## Interferon-inducible double-stranded RNA-dependent protein kinase activator A (Prkra) in Mus musculus [Q9WTX2]

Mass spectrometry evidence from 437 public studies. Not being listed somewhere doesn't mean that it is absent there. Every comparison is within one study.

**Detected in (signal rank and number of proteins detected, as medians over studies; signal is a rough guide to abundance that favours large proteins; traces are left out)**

* pancreatic cancer cells	no. 660 of 7100 (1 study)
* peritoneal mast cells	no. 620 of 4700 (1 study)
* dorsal root ganglion	no. 1100 of 7900 (3 studies, 1100 to 2200)
* testis	no. 1000 of 5200 (9 studies, middle half 800 to 1200)
* neocortex	no. 1100 of 5100 (1 study)
* primary neurons	no. 1400 of 9200 (1 study)
* small cell lung cancer cells	no. 1200 of 5700 (1 study)
* retinal progenitor cells	no. 1100 of 4700 (1 study)
* hippocampal neurons	no. 1400 of 7300 (2 studies, 680 to 2100)
* small intestine epithelium	no. 1200 of 4900 (1 study)
* neural stem cells	no. 1200 of 4000 (3 studies, 1200 to 1800)
* neural progenitor cells	no. 1300 of 4600 (2 studies, 1200 to 1500)
* posterior presomitic mesoderm	no. 1700 of 7400 (1 study)
* splenic red pulp macrophages	no. 1600 of 6400 (1 study)
* mast cells	no. 1600 of 6600 (1 study)
* somites	no. 1700 of 7500 (1 study)
* cultured microglia	no. 1700 of 7000 (1 study)
* anterior presomitic mesoderm	no. 1800 of 7500 (1 study)
* Hoxb8-derived macrophages	no. 1500 of 5100 (2 studies, 1400 to 1600)
* head	no. 1600 of 5800 (1 study)
* neural retina	no. 1700 of 6200 (2 studies, 1600 to 1900)
* cortical neurons	no. 1600 of 5200 (8 studies, middle half 1100 to 2200)
* lung tumor	no. 1600 of 4400 (1 study)
* ovary	no. 1900 of 6900 (2 studies, 1700 to 2200)
* brainstem	no. 1700 of 5000 (2 studies, 1300 to 2000)
* cortical neurons (Mus musculus with West Nile virus)	no. 1700 of 4800 (1 study)
* spinal cord neural stem cells	no. 1800 of 5400 (1 study)
* podocytes	no. 1800 of 5500 (2 studies, 1200 to 2300)
* bEnd.3 cells	no. 1800 of 5300 (2 studies, 1600 to 2000)
* lung adenocarcinoma cells	no. 1800 of 5500 (1 study)
* iKras PDAC cells	no. 1800 of 5100 (1 study)
* glomerulus	no. 2000 of 6100 (3 studies, 1900 to 3600)
* Hepa 1-6 cells	no. 2000 of 6100 (2 studies, 1300 to 2700)
* hypothalamus	no. 2000 of 6200 (4 studies, 1400 to 2800)
* peritoneal macrophages	no. 2100 of 6800 (1 study)
* BV-2 cells	no. 2000 of 6100 (4 studies, 1400 to 3800)
* cancer-associated fibroblasts	no. 1900 of 5500 (1 study)
* AML cells	no. 1900 of 5600 (1 study)
* pancreatic epithelial cells	no. 1900 of 5400 (1 study)
* glomeruli	no. 2600 of 9700 (1 study)
* cerebellum	no. 2100 of 6000 (7 studies, 1600 to 3600)
* spinal cord stem cell cultures	no. 1900 of 4900 (1 study)
* hepatoma cells	no. 2500 of 8600 (1 study)
* mIMCD-3 cells	no. 1900 of 5100 (2 studies)
* ventral tegmental area	no. 1600 of 3200 (1 study)
* B16-F10 cells	no. 2300 of 7400 (1 study)
* kidney glomerulus	no. 2600 of 8800 (1 study)
* calvarial osteoblasts	no. 1900 of 4800 (1 study)
* Ba/F3 cells	no. 2000 of 5300 (2 studies, 1900 to 2100)
* GT1-7 cells	no. 1700 of 3700 (1 study)
* reprogrammed hepatocytes	no. 1700 of 3800 (1 study)
* Neuro-2a cells	no. 2300 of 6900 (3 studies, 1400 to 3200)
* skin	no. 2100 of 5500 (2 studies, 1000 to 3200)
* cultured hippocampal neurons	no. 1900 of 4400 (1 study)
* cortical astrocytes	no. 2300 of 6500 (1 study)
* immortalized bone marrow-derived macrophages	no. 2000 of 4400 (5 studies, 1700 to 2400)
* 3T3-L1 adipocytes	no. 1400 of 2200 (1 study)
* embryo	no. 2200 of 5700 (1 study)
* osteoclasts	no. 1700 of 3400 (1 study)
* embryonic cerebral cortex	no. 2400 of 6200 (2 studies, 1000 to 3700)
* Hoxb8 progenitor cells	no. 2100 of 4800 (1 study)
* fibroblasts	no. 2400 of 6400 (2 studies, 2200 to 2600)
* large intestine	no. 2600 of 7300 (1 study)
* heart left ventricle	no. 2100 of 5000 (3 studies, 2100 to 2800)
* LLC cells	no. 2200 of 5500 (1 study)
* NSC-34 cells	no. 2400 of 6300 (1 study)
* cecum	no. 2000 of 4200 (1 study)
* inhibitory forebrain neurons	no. 1900 of 3800 (1 study)
* retina	no. 2100 of 4500 (11 studies, middle half 1500 to 2400)
* cortical cultures (Mus musculus with Human alphaherpesvirus 1)	no. 2000 of 4100 (1 study)
* intestinal crypts	no. 2000 of 4100 (1 study)
* small intestine	no. 2400 of 6000 (2 studies, 2100 to 2700)
* intestinal epithelial cells	no. 2700 of 7300 (1 study)
* cortical GFP-negative cells	no. 2100 of 4700 (1 study)
* prostate	no. 1700 of 3100 (2 studies, 1600 to 1900)
* gonadal adipose tissue	no. 2500 of 6400 (1 study)
* forebrain excitatory neurons	no. 2200 of 4700 (1 study)
* bone marrow	no. 2800 of 7600 (2 studies, 2300 to 3300)
* mixed forebrain culture	no. 1900 of 3300 (1 study)
* hematopoietic progenitor cells	no. 2600 of 6600 (1 study)
* cardiac outflow tract	no. 2600 of 6200 (1 study)
* hippocampal CA pyramidal cell layer	no. 2000 of 3800 (1 study)
* thoracic aorta	no. 2900 of 7900 (1 study)
* midbrain	no. 2300 of 5100 (1 study)
* embryonic fibroblasts	no. 2600 of 6400 (21 studies, middle half 1700 to 3000)
* cortico-hippocampal neurons	no. 2000 of 3800 (1 study)
* B16 cells	no. 2500 of 5600 (1 study)
* subcutaneous white adipose tissue	no. 2600 of 6100 (3 studies, 2600 to 3300)
* gastruloids	no. 2500 of 5500 (1 study)
* colon epithelial cells	no. 2900 of 7300 (2 studies, 2700 to 3000)
* spinal cord	no. 2000 of 3500 (3 studies, 1600 to 2500)
* subcutaneous adipose tissue	no. 2700 of 6200 (2 studies, 2100 to 3200)
* gonadal white adipocytes	no. 3000 of 7600 (1 study)
* visceral adipose tissue	no. 2700 of 6300 (2 studies, 2000 to 3300)
* cortical cultures	no. 2200 of 4200 (1 study)
* left atrium	no. 2500 of 5300 (2 studies, 1800 to 3100)
* blood progenitor cells	no. 3100 of 8300 (1 study)
* cerebral cortex	no. 2700 of 6500 (10 studies, middle half 2100 to 3000)
* colon	no. 3000 of 7500 (5 studies, 2400 to 3500)
* prefrontal cortex	no. 2700 of 6200 (3 studies, 2500 to 3700)
* preMegE bone marrow progenitors	no. 2200 of 4200 (1 study)
* brain	no. 2700 of 6000 (26 studies, middle half 2100 to 3200)
* muscle stem cells	no. 2700 of 5900 (2 studies, 2500 to 2800)
* MIN6 cells	no. 3200 of 8300 (1 study)
* LM3 cells	no. 2700 of 5800 (1 study)
* bone marrow-derived macrophages	no. 2800 of 6200 (7 studies, 2000 to 3800)
* right atrium	no. 2600 of 5500 (2 studies, 1900 to 3300)
* Hoxb8-derived neutrophils	no. 2200 of 3900 (1 study)
* lineage-negative bone marrow cells	no. 2200 of 4000 (1 study)
* Paneth cells (Mus musculus with Salmonella enterica)	no. 2400 of 4600 (1 study)
* stomach	no. 3100 of 7700 (3 studies, 2200 to 4200)
* tenocytes	no. 2800 of 6200 (1 study)
* liver	no. 2600 of 5300 (59 studies, middle half 2300 to 2900)
* embryo head	no. 3100 of 7400 (1 study)
* alveolar type 2 cells	no. 2200 of 3700 (1 study)
* epididymal white adipose tissue	no. 2600 of 5500 (4 studies, 1400 to 3000)
* preCFU-E bone marrow progenitors	no. 2400 of 4400 (1 study)
* liver-recruited macrophages	no. 2400 of 4600 (1 study)
* skin fibroblasts	no. 2600 of 5400 (1 study)
* colon epithelium (Mus musculus with Citrobacter rodentium)	no. 2900 of 6300 (1 study)
* hippocampus	no. 2600 of 5200 (18 studies, middle half 2200 to 3200)
* astrocytes	no. 3000 of 6800 (2 studies, 2600 to 3400)
* primary myoblasts	no. 2800 of 6000 (1 study)
* C2C12 cells	no. 2800 of 6100 (2 studies, 2700 to 2900)
* pericytes	no. 2600 of 5000 (1 study)
* intestine	no. 3200 of 7600 (3 studies, 2400 to 3300)
* left ventricle	no. 2500 of 4900 (4 studies, 2200 to 3000)
* kidney medullary cells	no. 2400 of 4200 (1 study)
* mesangial cells	no. 2200 of 3500 (1 study)
* kidney	no. 2800 of 6000 (15 studies, middle half 2300 to 3200)
* pancreatic cancer organoids	no. 2600 of 5100 (1 study)
* paw skin	no. 3000 of 6900 (2 studies, 2900 to 3200)
* intestinal organoids	no. 2700 of 5300 (2 studies, 2500 to 2900)
* sciatic nerve	no. 3000 of 6700 (4 studies, 1800 to 4100)
* spleen	no. 3300 of 7800 (8 studies, middle half 2900 to 3900)
* lung	no. 3000 of 6600 (11 studies, middle half 2800 to 3700)
* hepatocytes	no. 3300 of 7600 (3 studies, 1200 to 3500)
* microglia	no. 3000 of 6300 (7 studies, 900 to 4600)
* thalamus	no. 3500 of 8800 (1 study)
* glomerular endothelial cells	no. 2400 of 4000 (1 study)
* Paneth cells	no. 2600 of 4600 (1 study)
* right ventricle	no. 2700 of 4900 (3 studies, 2200 to 2700)
* IMG microglial cells	no. 3400 of 7700 (2 studies, 2900 to 3800)
* NIH-3T3 cells	no. 2700 of 4900 (7 studies, 1800 to 3100)
* brown adipose tissue	no. 2800 of 5300 (7 studies, 1900 to 3800)
* neuroblastoma tumor	no. 3500 of 8200 (2 studies, 2700 to 4300)
* bone marrow neutrophils	no. 2500 of 4100 (2 studies, 2400 to 2600)
* RAW264.7 cells	no. 2800 of 5300 (3 studies, 980 to 2900)
* N9 microglia	no. 3100 of 6300 (1 study)
* forepaw	no. 2300 of 3500 (1 study)
* MutuDC cells	no. 3100 of 6400 (1 study)
* colon (Mus musculus with Citrobacter rodentium)	no. 2700 of 4700 (1 study)
* CLU177 cells	no. 2500 of 4100 (1 study)
* blood myeloid cells	no. 3100 of 6000 (1 study)
* immortalized macrophages	no. 2800 of 4900 (1 study)
* heart	no. 2700 of 4500 (11 studies, middle half 2600 to 2800)
* bone marrow monocytes	no. 2600 of 4100 (1 study)
* round spermatids	no. 3200 of 6100 (2 studies, 2500 to 3800)
* lung fibroblasts	no. 3400 of 7100 (1 study)
* lung neutrophils	no. 2600 of 4200 (1 study)
* skeletal muscle	no. 3500 of 7500 (2 studies, 3400 to 3700)
* adipose tissue	no. 3300 of 6500 (1 study)
* kidney tubules	no. 3200 of 6100 (2 studies, 2900 to 3500)
* C2C12 myotubes	no. 2500 of 3800 (3 studies, 1000 to 2600)
* pancreatic islets	no. 3500 of 7200 (4 studies, 2700 to 3900)
* AML12 cells	no. 3200 of 5800 (2 studies, 2000 to 4400)
* cardiomyocytes	no. 3300 of 5800 (2 studies, 3200 to 3300)
* spermatogonia	no. 3700 of 7300 (1 study)
* distal colon	no. 3300 of 6000 (1 study)
* brain endothelial cells	no. 3500 of 6400 (2 studies, 3000 to 3900)
* aorta	no. 3000 of 4600 (2 studies, 2800 to 3100)
* bone marrow inflammatory monocytes	no. 3600 of 6700 (1 study)
* spinal cord macrophages	no. 4000 of 8400 (1 study)
* striatum	no. 3600 of 6500 (5 studies, 2000 to 4900)
* sperm	no. 3100 of 4600 (2 studies, 2700 to 3400)
* liver sinusoidal endothelial cells	no. 3700 of 6500 (1 study)
* embryonic stem cells	no. 3500 of 5900 (10 studies, middle half 3100 to 4200)
* pancreas	no. 3900 of 7400 (2 studies, 3700 to 4100)
* ileum	no. 3600 of 6100 (1 study)
* proximal colon	no. 3500 of 5900 (1 study)
* J774A.1 cells	no. 3600 of 5900 (1 study)
* peritoneal exudate cells	no. 3300 of 4700 (1 study)
* thymus	no. 4300 of 7900 (2 studies, 3700 to 4900)
* MH22a cells	no. 3900 of 6300 (1 study)
* forearm bone	no. 4000 of 6400 (1 study)
* femur	no. 4000 of 6200 (1 study)
* forebrain	no. 4400 of 7600 (1 study)
* pelvis	no. 4100 of 6100 (1 study)
* cytotoxic T cells	no. 4400 of 6800 (2 studies, 4000 to 4700)
* ML-1 cells	no. 4500 of 7000 (1 study)
* CD4+ T cells	no. 4600 of 7100 (3 studies, 3500 to 5400)
* T cells	no. 4900 of 7400 (1 study)
* Th2 cells	no. 4800 of 7100 (1 study)
* spermatocytes	no. 4800 of 7000 (1 study)

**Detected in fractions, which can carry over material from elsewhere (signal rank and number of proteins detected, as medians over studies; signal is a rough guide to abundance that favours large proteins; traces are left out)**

* testis, 80S ribosomes	no. 95 of 1400 (1 study)
* neocortex, polysomes	no. 180 of 2000 (1 study)
* neocortex, 80S ribosomes	no. 270 of 2200 (1 study)
* frontal cortex, synaptosomes	no. 460 of 3000 (1 study)
* cortical neuron soma, soma	no. 850 of 5800 (1 study)
* cortical neurons, membranes	no. 500 of 1900 (1 study)
* iKras PDAC cells, RNA-bound proteins (OOPS interface)	no. 620 of 2600 (1 study)
* brain, nucleus	no. 760 of 3100 (1 study)
* liver, nuclear extract	no. 1200 of 6500 (1 study)
* kidney, nuclear extract	no. 1300 of 7200 (1 study)
* GT1-7 cells, mitochondria	no. 1000 of 3400 (1 study)
* bone marrow, cytoplasm	no. 1900 of 7300 (1 study)
* lung, nuclear extract	no. 2100 of 7400 (1 study)

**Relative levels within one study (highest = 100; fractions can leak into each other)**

* left ventricle 100, right ventricle 72, left atrium 52, right atrium 43
* spleen 100, brain 98, small intestine 91, bone marrow 82, down to heart 37
* dorsal spinal cord 100, dorsal root ganglion 75, paw skin 15, sciatic nerve 10
* fractions of neural stem cells: cytosol 100, whole 53, nucleus 23
* tectum 100, cerebellum 69, striatum 63, septum 50, down to hippocampus 45

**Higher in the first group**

* anti-CD40 + IL-4 (40 h) vs naive, in B cells purified from lymph nodes of adult C57BL/6 mice: 2.4x (n=3)
* anti-IgM + anti-CD40 + IL-4 (40 h) vs naive, in B cells purified from lymph nodes of adult C57BL/6 mice: 2.4x (n=3)
* anti-IgM + IL-4 (40 h) vs naive, in B cells purified from lymph nodes of adult C57BL/6 mice: 2.2x (n=3)
* quizartinib (24 h) vs untreated, in mouse Ba/F3 cells expressing FLT3-ITD with the insertion in the juxtamembrane domain: 1.5x (n=4)
* FOXK1 overexpression vs empty vector, non-stimulated, in primary CD4+ T cells from mice transduced with a Foxk1 vector vs primary CD4+ T cells from mice transduced with an empty vector: 1.6x (n=4)
* Dot1l knockout vs wild type, in mouse CD8 T cells activated and expanded in culture for 8 days: 1.9x (n=4)
* Beng50 vs untreated, wild-type cells, in cultured mouse cells with wild-type ZNG1: 1.5x (n=4)
* 72 h of epiblast-like cell induction vs untreated, in mouse embryonic stem cells (E14TG2a) differentiated towards epiblast-like cells: 1.5x (n=4)
* 96 h vs 0 h, in mouse embryonic stem cell-derived gastruloids: 1.7x (n=3)
* 120 h vs 0 h, in mouse embryonic stem cell-derived gastruloids: 2.1x (n=3)
* IgE and IL-33 vs untreated, in cultured primary mouse mast cells: 1.6x (n=4)
* IL-4 and IL-33 vs untreated, in cultured primary mouse mast cells: 1.7x (n=4)
* IgE, IL-4 and IL-33 vs untreated, in cultured primary mouse mast cells: 1.8x (n=4)
* valinomycin with oleic acid vs valinomycin alone, in mouse NIH-3T3 fibroblasts: quantified only in Valinomycin + oleic acid (n=3)
* zygotene vs leptotene spermatocytes, in sorted male germ cells from mouse testis: 2x (n=3)
* early pachytene vs zygotene spermatocytes, in sorted male germ cells from mouse testis: 1.8x (n=3)
* NHWD870 (4 mg/kg, 3 weeks) vs untreated, in testis of six-week-old male C57 mice: 1.3x (n=3)

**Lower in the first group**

* 4 weeks vs 1 week of age, in brain of C57BL/6J mice: 3.8x (n=9)
* wild-type C. rodentium-attached cells (6 dpi) vs uninfected, in EpCAM+ colonic epithelial cells sorted from distal colon of C57BL/6 mice: 1.4x (n=3)
* CRM12 C. rodentium-attached cells (6 dpi) vs uninfected, in EpCAM+ colonic epithelial cells sorted from distal colon of C57BL/6 mice: 1.6x (n=3)
* epiblast-like stem cells (72 h) vs 2iL ground state, in mouse E14Tg2a embryonic stem cells: 1.7x (n=3)
* 2iL to serum/LIF for 1 day vs 2iL, in mouse E14Tg2a embryonic stem cells: 1.7x (n=3)
* 6-AN/Cys@ZIF-8 (24 h) vs untreated, in mouse Hepa1-6 hepatoma cells: 2.3x (n=4)
* LPS (24 h) vs untreated, in Kdm5b knockout cells, in immortalized adult-derived mouse microglial (IMG) cells: 1.6x (n=3)
* LPS (12 h) vs untreated, in immortalised bone marrow-derived macrophages (iBMDM) from mice, control sgRNA: 1.5x (n=4)
* LPS (24 h) vs untreated, in immortalized mouse macrophages (wild type): 1.7x (n=3)
* LPS (24 h) vs untreated, in MARCKS knockout cells, in immortalized mouse macrophages with CRISPR MARCKS knockout: 1.9x (n=3)
* wild-type Citrobacter rodentium infection vs uninfected, in intestinal epithelial cells isolated from the colon of mice: 1.4x (n=2)
* 4 weeks vs 1 week of age, in kidney of C57BL/6J mice: 2.2x (n=10)
* Slc33a1 knockout with empty vector vs Slc33a1 cDNA add-back, in Slc33a1 knockout KPK mouse lung cancer cells: 1.4x (n=3)
* liver-specific Lonp1 knockout vs wild type, in liver of mice: 1.8x (n=3)
* low arginine vs normal arginine medium, both with GCN2iB, in mouse MBEC4 brain microvascular endothelial cells: 1.6x (n=3)
* osmotic stress (sucrose 450 mosm/L, 24 h) vs control medium, both mock transfected, in mouse embryonic fibroblast (MEF) cells: 2.7x (n=5)
* osmotic stress (sucrose 450 mosm/L, 24 h) vs control medium, both Bpgm knockdown, in mouse embryonic fibroblast (MEF) cells: 2.7x (n=5)
* Mettl9 knockout vs wild type, in neural stem cells differentiated in culture from mouse E14 embryonic stem cells: 2.4x (n=3)
* valinomycin vs vehicle, in mouse NIH-3T3 fibroblasts: quantified only in DMSO control (n=3)
* 14-week-old vs 4-week-old females, in sciatic nerve of C57BL/6J mice: 1.5x (n=3)

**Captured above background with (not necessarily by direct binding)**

* UV cross-linked vs non-cross-linked, R6/2 model, in RNA-bound peptides from brain cells of 12-week-old wild-type and R6/2 Huntington's disease model mice: quantified only in HD UV (n=5)
* anti-MYT1L pull-down vs IgG control, in heterozygous Myt1l mutant mice, in immunoprecipitates from brain hemispheres of newborn (P0) mice: 2.3x (n=3)
* anti-MYT1L pull-down vs IgG control, in homozygous Myt1l mutant mice, in immunoprecipitates from brain hemispheres of newborn (P0) mice: 2.8x (n=3)
* MECP2 BioID pull-down vs luciferase BioID control, in BioID streptavidin pull-downs from cultured mouse cortical neurons: 2x (n=3)
* FUS pull-down vs control pull-down, in affinity pull-downs from cultured mouse cells: 7.3x (n=4)
* Advillin-Cre TurboID vs Cre-negative control, both given biotin water, in streptavidin pull-downs from L3-L5 dorsal root ganglia of adult mice fed biotin water: 4.9x (n=8)
* wild-type SFPQ pull-down vs empty vector, in co-immunoprecipitations from mouse N2A cells expressing HA-tagged human SFPQ variants or empty vector: 4.2x (n=4)
* altSFPQ pull-down vs empty vector, in co-immunoprecipitations from mouse N2A cells expressing HA-tagged human SFPQ variants or empty vector: 3.9x (n=4)
* NLS-truncated SFPQ pull-down vs empty vector, in co-immunoprecipitations from mouse N2A cells expressing HA-tagged human SFPQ variants or empty vector: 3.9x (n=4)
* Biotin-pd7SK pull-down vs scrambled Biotin-scr control, in streptavidin pull-downs with biotinylated RNA oligonucleotides from lysate of mouse NSC-34 cells: 20x (n=3)
* poly(A:U) vs poly(U), in nucleic acid affinity pull-downs from lysates of mouse RAW 264.7 macrophages: 370x (n=4)
* RNA:ISD hybrid vs single-stranded ISD DNA, in nucleic acid affinity pull-downs from lysates of mouse RAW 264.7 macrophages: quantified only in RNA:DNA hybrid (n=4)

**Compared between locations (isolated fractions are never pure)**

* brain capillary fraction vs whole brain lysate, in Mus musculus: 2.2x lower (n=4)
* dentate gyrus granule cells vs CA pyramidal cells, in Mus musculus: 2.3x lower (n=2)
* BFP-positive vs reporter-negative cells, in FACS-sorted cells from mouse embryonic stem cell-derived gastruloids: 3.7x lower (n=3)
* kidney vs liver, ZT7, in Mus musculus nuclear extract: 1.7x lower (n=3)
* kidney vs liver, ZT10, in Mus musculus nuclear extract: 1.7x lower (n=3)
* left atrium vs left ventricle, in heart tissue of mice: 1.9x lower (n=3)
* lung vs liver, ZT7, in Mus musculus nuclear extract: 3.7x lower (n=3)
* lung vs liver, ZT10, in Mus musculus nuclear extract: 2.3x lower (n=3)
* nucleus vs whole cell input, in mouse neural stem cells: 2.3x lower (n=4)
* nucleus vs cytosol, in mouse neural stem cells: 4x lower (n=4)
* pDC vs cDC1, in Mus musculus: 2.3x lower (n=4)
* outer nuclear layer vs photoreceptor segments, in control mice, in Mus musculus: 1.9x higher (n=6)
* right atrium vs right ventricle, in heart tissue of mice: 1.6x lower (n=3)

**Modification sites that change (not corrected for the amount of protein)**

* S167 phosphorylation (Q9WTX2): high KCl (56 mM, 5 min) vs low KCl (5.6 mM, 5 min), in cultured hippocampal neurons from mouse embryos (DIV21): 1.5x higher (n=4)
* S18 phosphorylation (Q9WTX2): ruxolitinib and EPO vs EPO alone, wild-type JAK2, in mouse Ba/F3 pro-B cells expressing JAK2: 2.2x lower (n=4)
* S18 phosphorylation (Q9WTX2): quizartinib (24 h) vs untreated, in mouse Ba/F3 cells expressing FLT3-ITD with the insertion in the juxtamembrane domain: 1.8x higher (n=4)
* S22 phosphorylation (Q9WTX2): JAK2 V617F vs wild-type JAK2, both untreated, in mouse Ba/F3 pro-B cells expressing JAK2: 2.4x higher (n=4)